== tsnax Translin-associated protein X, Danio rerio ==

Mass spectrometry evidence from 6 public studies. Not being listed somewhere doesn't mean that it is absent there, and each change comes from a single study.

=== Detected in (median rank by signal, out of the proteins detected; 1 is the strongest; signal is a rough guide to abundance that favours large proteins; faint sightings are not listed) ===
  sperm; no. 1100 of 4700 (1 study)
  testis; no. 690 of 1100 (1 study)
  liver; no. 2600 of 5200 (1 study)
  larva; no. 3300 of 6000 (1 study)
  larval trunk; no. 3800 of 5700 (1 study)
  PAC2 cells; no. 4300 of 6400 (1 study)